**Oryza sativa LOC_Os03g37270 Os03g0569900 protein**

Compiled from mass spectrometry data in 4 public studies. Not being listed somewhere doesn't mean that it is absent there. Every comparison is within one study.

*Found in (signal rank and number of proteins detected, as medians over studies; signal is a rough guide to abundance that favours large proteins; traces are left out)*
- leaf (Oryza sativa with Magnaporthe oryzae)	no. 740 of 2300 (1 study)
- leaf	no. 1100 of 2900 (3 studies, 900 to 3700)
- shoot	no. 2100 of 4300 (1 study)
- shoot (Oryza sativa with Rhizoctonia solani)	no. 2300 of 4300 (1 study)